== Homo sapiens PRA1 family protein (A6NM71) ==

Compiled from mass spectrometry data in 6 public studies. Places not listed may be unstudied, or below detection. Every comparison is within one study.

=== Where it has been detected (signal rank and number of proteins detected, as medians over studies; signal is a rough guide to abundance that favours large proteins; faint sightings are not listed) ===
  temporal cortex [rank 1500 of 5300 (1 study)]
  hepatic stellate cells [rank 2300 of 6400 (1 study)]
  brain [rank 2900 of 5100 (1 study)]
  HMC3 cells [rank 5000 of 8200 (1 study)]
  Mast97 cells [rank 5400 of 8700 (1 study)]
  SH-SY5Y cells [rank 5500 of 8700 (1 study)]
  MAST109 cells [rank 5600 of 8700 (1 study)]
  KCNR cells [rank 5700 of 8700 (1 study)]

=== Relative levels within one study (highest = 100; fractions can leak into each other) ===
  hepatic stellate cells 100

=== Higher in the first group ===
  replicative senescent vs proliferative, both ATP-supplemented, in NP-40-soluble fraction of human IMR90 lung fibroblasts: 1.6-fold (n=4)

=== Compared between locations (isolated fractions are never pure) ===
  hepatic stellate cells vs hepatocytes, in Homo sapiens: quantified only in Stellate cells (n=3)